**SART1 (Spliceosome associated factor 1, recruiter of U4/U6.U5 tri-snRNP) in Bos taurus**

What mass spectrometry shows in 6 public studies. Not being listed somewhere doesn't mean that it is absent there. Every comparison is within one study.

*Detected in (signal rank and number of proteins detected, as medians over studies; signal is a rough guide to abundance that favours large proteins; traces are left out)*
- testis	no. 600 of 4400 (1 study)
- MDBK cells	no. 1000 of 3100 (1 study)
- MDBK cells (Bos taurus with Caprine alphaherpesvirus 1)	no. 1100 of 3100 (1 study)
- blastocyst	no. 910 of 2000 (1 study)
- arcuate nucleus	no. 1600 of 4300 (1 study)
- myoblasts	no. 2100 of 4800 (1 study)
- anterior pituitary	no. 2500 of 3800 (1 study)